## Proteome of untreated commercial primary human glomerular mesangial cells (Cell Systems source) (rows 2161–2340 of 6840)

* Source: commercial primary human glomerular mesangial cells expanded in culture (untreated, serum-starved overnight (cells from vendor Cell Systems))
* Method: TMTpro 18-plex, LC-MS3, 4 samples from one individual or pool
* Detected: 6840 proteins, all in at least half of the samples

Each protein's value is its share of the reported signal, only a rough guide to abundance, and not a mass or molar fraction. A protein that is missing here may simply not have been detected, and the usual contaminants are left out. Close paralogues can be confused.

| rank | gene | accession | description | share (%) |
| --- | --- | --- | --- | --- |
| 2161 | RTF2 | Q9BY42 | Replication termination factor 2 | 0.011 |
| 2162 | RASAL2 | Q9UJF2 | Ras GTPase-activating protein nGAP | 0.011 |
| 2163 | SYNRG | Q9UMZ2 | Synergin gamma | 0.011 |
| 2164 | NUP188 | Q5SRE5 | Nucleoporin NUP188 | 0.011 |
| 2165 | EML3 | Q32P44 | Echinoderm microtubule-associated protein-like 3 | 0.011 |
| 2166 | MCRIP1 | C9JLW8 | Mapk-regulated corepressor-interacting protein 1 | 0.011 |
| 2167 | STK3 | Q13188 | Serine/threonine-protein kinase 3 | 0.011 |
| 2168 | EFHD2 | Q96C19 | EF-hand domain-containing protein D2 | 0.011 |
| 2169 | RIN1 | Q13671 | Ras and Rab interactor 1 | 0.011 |
| 2170 | WBP11 | Q9Y2W2 | WW domain-binding protein 11 | 0.011 |
| 2171 | KDM3B | Q7LBC6 | Lysine-specific demethylase 3B | 0.011 |
| 2172 | MRPL39 | Q9NYK5 | Large ribosomal subunit protein mL39 | 0.011 |
| 2173 | TM9SF2 | Q99805 | Transmembrane 9 superfamily member 2 | 0.011 |
| 2174 | LMF2 | Q9BU23 | Lipase maturation factor 2 | 0.011 |
| 2175 | MRPL53 | Q96EL3 | Large ribosomal subunit protein mL53 | 0.011 |
| 2176 | EMC7 | Q9NPA0 | Endoplasmic reticulum membrane protein complex subunit 7 | 0.011 |
| 2177 | ACSF2 | Q96CM8 | Medium-chain acyl-CoA ligase ACSF2, mitochondrial | 0.011 |
| 2178 | MAPKAPK2 | P49137 | MAP kinase-activated protein kinase 2 | 0.011 |
| 2179 | AACS | Q86V21 | Acetoacetyl-CoA synthetase | 0.011 |
| 2180 | ERMP1 | Q7Z2K6 | Endoplasmic reticulum metallopeptidase 1 | 0.011 |
| 2181 | PPA2 | Q9H2U2 | Inorganic pyrophosphatase 2, mitochondrial | 0.011 |
| 2182 | WLS | Q5T9L3 | Protein wntless homolog | 0.011 |
| 2183 | RTN3 | O95197 | Reticulon-3 | 0.011 |
| 2184 | ATP5MJ | P56378 | ATP synthase F(0) complex subunit j, mitochondrial | 0.011 |
| 2185 | ASMTL | O95671 | Probable bifunctional dTTP/UTP pyrophosphatase/methyltransferase protein | 0.011 |
| 2186 | ACTR10 | Q9NZ32 | Actin-related protein 10 | 0.011 |
| 2187 | LHPP | Q9H008 | Phospholysine phosphohistidine inorganic pyrophosphate phosphatase | 0.011 |
| 2188 | NHP2 | Q9NX24 | H/ACA ribonucleoprotein complex subunit 2 | 0.011 |
| 2189 | TANC2 | Q9HCD6 | Protein TANC2 | 0.011 |
| 2190 | PLPBP | O94903 | Pyridoxal phosphate homeostasis protein | 0.011 |
| 2191 | DNAJB1 | P25685 | DnaJ homolog subfamily B member 1 | 0.011 |
| 2192 | CSNK2B | P67870 | Casein kinase II subunit beta | 0.011 |
| 2193 | EIF3J | O75822 | Eukaryotic translation initiation factor 3 subunit J | 0.011 |
| 2194 | ATP2B1 | P20020 | Plasma membrane calcium-transporting ATPase 1 | 0.011 |
| 2195 | EIF1AX | P47813 | Eukaryotic translation initiation factor 1A, X-chromosomal | 0.011 |
| 2196 | CCN2 | P29279 | CCN family member 2 | 0.011 |
| 2197 | PWP1 | Q13610 | Periodic tryptophan protein 1 homolog | 0.011 |
| 2198 | FAS | P25445 | Tumor necrosis factor receptor superfamily member 6 | 0.011 |
| 2199 | NPC2 | P61916 | NPC intracellular cholesterol transporter 2 | 0.011 |
| 2200 | TRIM33 | Q9UPN9 | E3 ubiquitin-protein ligase TRIM33 | 0.011 |
| 2201 | ANO10 | Q9NW15 | Anoctamin-10 | 0.011 |
| 2202 | ATAD3A | Q9NVI7 | ATPase family AAA domain-containing protein 3A | 0.011 |
| 2203 | SON | P18583 | Protein SON | 0.011 |
| 2204 | NAGK | Q9UJ70 | N-acetyl-D-glucosamine kinase | 0.011 |
| 2205 | SMARCC2 | Q8TAQ2 | SWI/SNF complex subunit SMARCC2 | 0.011 |
| 2206 | HNRNPAB | Q99729 | Heterogeneous nuclear ribonucleoprotein A/B | 0.011 |
| 2207 | EIF2D | P41214 | Eukaryotic translation initiation factor 2D | 0.011 |
| 2208 | TBC1D24 | Q9ULP9 | TBC1 domain family member 24 | 0.011 |
| 2209 | NENF | Q9UMX5 | Neudesin | 0.011 |
| 2210 | DCPS | Q96C86 | m7GpppX diphosphatase | 0.011 |
| 2211 | TNS2 | Q63HR2 | Tensin-2 | 0.011 |
| 2212 | CRAT | P43155 | Carnitine O-acetyltransferase | 0.011 |
| 2213 | TRIR | Q9BQ61 | Telomerase RNA component interacting RNase | 0.011 |
| 2214 | UBQLN1 | Q9UMX0 | Ubiquilin-1 | 0.011 |
| 2215 | FNBP1 | Q96RU3 | Formin-binding protein 1 | 0.011 |
| 2216 | ATXN3 | P54252 | Ataxin-3 | 0.011 |
| 2217 | CBL | P22681 | E3 ubiquitin-protein ligase CBL | 0.011 |
| 2218 | TBC1D5 | Q92609 | TBC1 domain family member 5 | 0.011 |
| 2219 | SFXN3 | Q9BWM7 | Sideroflexin-3 | 0.011 |
| 2220 | IKBKG | Q9Y6K9 | NF-kappa-B essential modulator | 0.011 |
| 2221 | CC2D1B | Q5T0F9 | Coiled-coil and C2 domain-containing protein 1B | 0.011 |
| 2222 | CSNK2A2 | P19784 | Casein kinase II subunit alpha' | 0.011 |
| 2223 | LIMD2 | Q9BT23 | LIM domain-containing protein 2 | 0.011 |
| 2224 | GLYR1 | Q49A26 | Cytokine-like nuclear factor N-PAC | 0.011 |
| 2225 | FKBP7 | Q9Y680 | Peptidyl-prolyl cis-trans isomerase FKBP7 | 0.011 |
| 2226 | HMOX2 | P30519 | Heme oxygenase 2 | 0.011 |
| 2227 | AGO2 | Q9UKV8 | Protein argonaute-2 | 0.011 |
| 2228 | ECHDC1 | Q9NTX5 | Ethylmalonyl-CoA decarboxylase | 0.011 |
| 2229 | JPT2 | Q9H910 | Jupiter microtubule associated homolog 2 | 0.011 |
| 2230 | MALT1 | Q9UDY8 | Mucosa-associated lymphoid tissue lymphoma translocation protein 1 | 0.011 |
| 2231 | CSTB | P04080 | Cystatin-B | 0.011 |
| 2232 | PFDN4 | Q9NQP4 | Prefoldin subunit 4 | 0.011 |
| 2233 | PIGT | Q969N2 | GPI-anchor transamidase component PIGT | 0.011 |
| 2234 | NOP9 | Q86U38 | Nucleolar protein 9 | 0.011 |
| 2235 | ARSA | P15289 | Arylsulfatase A | 0.011 |
| 2236 | WDR26 | Q9H7D7 | WD repeat-containing protein 26 | 0.011 |
| 2237 | TMEM87A | Q8NBN3 | Transmembrane protein 87A | 0.011 |
| 2238 | ADA | P00813 | Adenosine deaminase | 0.011 |
| 2239 | RAVER1 | Q8IY67 | Ribonucleoprotein PTB-binding 1 | 0.011 |
| 2240 | ZC3H4 | Q9UPT8 | Zinc finger CCCH domain-containing protein 4 | 0.011 |
| 2241 | CIRBP | Q14011 | Cold-inducible RNA-binding protein | 0.011 |
| 2242 | MRPL58 | Q14197 | Large ribosomal subunit protein mL62 | 0.011 |
| 2243 | SFXN1 | Q9H9B4 | Sideroflexin-1 | 0.011 |
| 2244 | ANAPC5 | Q9UJX4 | Anaphase-promoting complex subunit 5 | 0.011 |
| 2245 | SEC23B | Q15437 | Protein transport protein Sec23B | 0.011 |
| 2246 | NMI | Q13287 | N-myc-interactor | 0.011 |
| 2247 | HSF1 | Q00613 | Heat shock factor protein 1 | 0.011 |
| 2248 | AFG2A | Q8NB90 | ATPase family gene 2 protein homolog A | 0.011 |
| 2249 | RAB21 | Q9UL25 | Ras-related protein Rab-21 | 0.011 |
| 2250 | DECR2 | Q9NUI1 | Peroxisomal 2,4-dienoyl-CoA reductase [(3E)-enoyl-CoA-producing] | 0.011 |
| 2251 | UBE2V2 | Q15819 | Ubiquitin-conjugating enzyme E2 variant 2 | 0.011 |
| 2252 | RASA3 | Q14644 | Ras GTPase-activating protein 3 | 0.011 |
| 2253 | PSMD4 | P55036 | 26S proteasome non-ATPase regulatory subunit 4 | 0.011 |
| 2254 | MCM7 | P33993 | DNA replication licensing factor MCM7 | 0.011 |
| 2255 | STX4 | Q12846 | Syntaxin-4 | 0.011 |
| 2256 | EIF3K | Q9UBQ5 | Eukaryotic translation initiation factor 3 subunit K | 0.011 |
| 2257 | GAR1 | Q9NY12 | H/ACA ribonucleoprotein complex subunit 1 | 0.011 |
| 2258 | POLA1 | P09884 | DNA polymerase alpha catalytic subunit | 0.011 |
| 2259 | KLC2 | Q9H0B6 | Kinesin light chain 2 | 0.011 |
| 2260 | TRNT1 | Q96Q11 | CCA tRNA nucleotidyltransferase 1, mitochondrial | 0.011 |
| 2261 | SKIC8 | Q9GZS3 | Superkiller complex protein 8 | 0.011 |
| 2262 | RIOK3 | O14730 | Serine/threonine-protein kinase RIO3 | 0.011 |
| 2263 | RAB18 | Q9NP72 | Ras-related protein Rab-18 | 0.011 |
| 2264 | ARMC6 | Q6NXE6 | Armadillo repeat-containing protein 6 | 0.011 |
| 2265 | GNE | Q9Y223 | Bifunctional UDP-N-acetylglucosamine 2-epimerase/N-acetylmannosamine kinase | 0.011 |
| 2266 | PTPRS | Q13332 | Receptor-type tyrosine-protein phosphatase S | 0.011 |
| 2267 | ACSL4 | O60488 | Long-chain-fatty-acid--CoA ligase 4 | 0.011 |
| 2268 | ACOX3 | O15254 | Peroxisomal acyl-coenzyme A oxidase 3 | 0.011 |
| 2269 | GMPPB | Q9Y5P6 | Mannose-1-phosphate guanylyltransferase catalytic subunit beta | 0.011 |
| 2270 | RETSAT | Q6NUM9 | All-trans-retinol 13,14-reductase | 0.011 |
| 2271 | RNF123 | Q5XPI4 | E3 ubiquitin-protein ligase RNF123 | 0.011 |
| 2272 | BOP1 | Q14137 | Ribosome biogenesis protein BOP1 | 0.011 |
| 2273 | MFN2 | O95140 | Mitofusin-2 | 0.011 |
| 2274 | TMED5 | Q9Y3A6 | Transmembrane emp24 domain-containing protein 5 | 0.011 |
| 2275 | FDFT1 | P37268 | Squalene synthase | 0.011 |
| 2276 | WDTC1 | Q8N5D0 | WD and tetratricopeptide repeats protein 1 | 0.011 |
| 2277 | CHD1L | Q86WJ1 | Chromodomain-helicase-DNA-binding protein 1-like | 0.01 |
| 2278 | DNAJC9 | Q8WXX5 | DnaJ homolog subfamily C member 9 | 0.01 |
| 2279 | CAPNS1 | P04632 | Calpain small subunit 1 | 0.01 |
| 2280 | FCHSD1 | Q86WN1 | F-BAR and double SH3 domains protein 1 | 0.01 |
| 2281 | SNRPG | P62308 | Small nuclear ribonucleoprotein G | 0.01 |
| 2282 | CIT | O14578 | Citron Rho-interacting kinase | 0.01 |
| 2283 | NEK7 | Q8TDX7 | Serine/threonine-protein kinase Nek7 | 0.01 |
| 2284 | BAX | Q07812 | Apoptosis regulator BAX | 0.01 |
| 2285 | ALDH16A1 | Q8IZ83 | Aldehyde dehydrogenase family 16 member A1 | 0.01 |
| 2286 | VPS39 | Q96JC1 | Vam6/Vps39-like protein | 0.01 |
| 2287 | UBR2 | Q8IWV8 | E3 ubiquitin-protein ligase UBR2 | 0.01 |
| 2288 | DNPEP | Q9ULA0 | Aspartyl aminopeptidase | 0.01 |
| 2289 | GBA1 | P04062 | Lysosomal acid glucosylceramidase | 0.01 |
| 2290 | HSPA13 | P48723 | Heat shock 70 kDa protein 13 | 0.01 |
| 2291 | TRMT1L | Q7Z2T5 | tRNA (guanine(27)-N(2))-dimethyltransferase | 0.01 |
| 2292 | MSH3 | P20585 | DNA mismatch repair protein Msh3 | 0.01 |
| 2293 | CRYZL1 | O95825 | Quinone oxidoreductase-like protein 1 | 0.01 |
| 2294 | HACD2 | Q6Y1H2 | Very-long-chain (3R)-3-hydroxyacyl-CoA dehydratase 2 | 0.01 |
| 2295 | AASDHPPT | Q9NRN7 | L-aminoadipate-semialdehyde dehydrogenase-phosphopantetheinyl transferase | 0.01 |
| 2296 | AGPAT3 | Q9NRZ7 | 1-acyl-sn-glycerol-3-phosphate acyltransferase gamma | 0.01 |
| 2297 | QDPR | P09417 | Dihydropteridine reductase | 0.01 |
| 2298 | YY1 | P25490 | Transcriptional repressor protein YY1 | 0.01 |
| 2299 | NPR2 | P20594 | Atrial natriuretic peptide receptor 2 | 0.01 |
| 2300 | MRPL9 | Q9BYD2 | Large ribosomal subunit protein bL9m | 0.01 |
| 2301 | APOL2 | Q9BQE5 | Apolipoprotein L2 | 0.01 |
| 2302 | ANKS1A | Q92625 | Ankyrin repeat and SAM domain-containing protein 1A | 0.01 |
| 2303 | RPF2 | Q9H7B2 | Ribosome production factor 2 homolog | 0.01 |
| 2304 | TGFBRAP1 | Q8WUH2 | Transforming growth factor-beta receptor-associated protein 1 | 0.01 |
| 2305 | BAD | Q92934 | Bcl2-associated agonist of cell death | 0.01 |
| 2306 | PSMB1 | P20618 | Proteasome subunit beta type-1 | 0.01 |
| 2307 | DCP1A | Q9NPI6 | mRNA-decapping enzyme 1A | 0.01 |
| 2308 | APTX | Q7Z2E3 | Aprataxin | 0.01 |
| 2309 | APRT | P07741 | Adenine phosphoribosyltransferase | 0.01 |
| 2310 | KIDINS220 | Q9ULH0 | Kinase D-interacting substrate of 220 kDa | 0.01 |
| 2311 | PIK3C3 | Q8NEB9 | Phosphatidylinositol 3-kinase catalytic subunit type 3 | 0.01 |
| 2312 | STT3B | Q8TCJ2 | Dolichyl-diphosphooligosaccharide--protein glycosyltransferase subunit STT3B | 0.01 |
| 2313 | LLGL1 | Q15334 | Lethal(2) giant larvae protein homolog 1 | 0.01 |
| 2314 | HEBP1 | Q9NRV9 | Heme-binding protein 1 | 0.01 |
| 2315 | SNAP29 | O95721 | Synaptosomal-associated protein 29 | 0.01 |
| 2316 | WDR41 | Q9HAD4 | WD repeat-containing protein 41 | 0.01 |
| 2317 | PHF6 | Q8IWS0 | PHD finger protein 6 | 0.01 |
| 2318 | PTPN14 | Q15678 | Tyrosine-protein phosphatase non-receptor type 14 | 0.01 |
| 2319 | IDUA | P35475 | Alpha-L-iduronidase | 0.01 |
| 2320 | TRAP1 | Q12931 | Heat shock protein 75 kDa, mitochondrial | 0.01 |
| 2321 | DLG1 | Q12959 | Disks large homolog 1 | 0.01 |
| 2322 | CNPY3 | Q9BT09 | Protein canopy homolog 3 | 0.01 |
| 2323 | WDR3 | Q9UNX4 | WD repeat-containing protein 3 | 0.01 |
| 2324 | CHMP4A | Q9BY43 | Charged multivesicular body protein 4a | 0.01 |
| 2325 | FBXO7 | Q9Y3I1 | F-box only protein 7 | 0.01 |
| 2326 | CYC1 | P08574 | Cytochrome c1, heme protein, mitochondrial | 0.01 |
| 2327 | ARID1B | Q8NFD5 | AT-rich interactive domain-containing protein 1B | 0.01 |
| 2328 | FECH | P22830 | Ferrochelatase, mitochondrial | 0.01 |
| 2329 | TFIP11 | Q9UBB9 | Tuftelin-interacting protein 11 | 0.01 |
| 2330 | PPP1R21 | Q6ZMI0 | Protein phosphatase 1 regulatory subunit 21 | 0.01 |
| 2331 | PDE1C | Q14123 | Dual specificity calcium/calmodulin-dependent 3',5'-cyclic nucleotide phosphodiesterase 1C | 0.01 |
| 2332 | SH3GL1 | Q99961 | Endophilin-A2 | 0.01 |
| 2333 | TRIP10 | Q15642 | Cdc42-interacting protein 4 | 0.01 |
| 2334 | RPS15 | P62841 | Small ribosomal subunit protein uS19 | 0.01 |
| 2335 | GTF2E2 | P29084 | Transcription initiation factor IIE subunit beta | 0.01 |
| 2336 | PCNT | O95613 | Pericentrin | 0.01 |
| 2337 | FMR1 | Q06787 | Fragile X messenger ribonucleoprotein 1 | 0.01 |
| 2338 | ALDOC | P09972 | Fructose-bisphosphate aldolase C | 0.01 |
| 2339 | RBM39 | Q14498 | RNA-binding protein 39 | 0.01 |
| 2340 | GUSB | P08236 | Beta-glucuronidase | 0.01 |